# Homo sapiens A0A5C2GBP9, IGH + IGL c525_light_IGKV3-15_IGKJ1

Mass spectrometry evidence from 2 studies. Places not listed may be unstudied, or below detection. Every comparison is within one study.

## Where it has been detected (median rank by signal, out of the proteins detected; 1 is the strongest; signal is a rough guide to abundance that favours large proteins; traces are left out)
- thrombus — no. 810 of 2300 (1 study)
- breast — no. 1500 of 7300 (1 study)

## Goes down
- triple-negative breast tumor vs matched adjacent non-tumor tissue [surgically resected breast tissue from patients with triple-negative breast cancer]: 4.8× (n=9)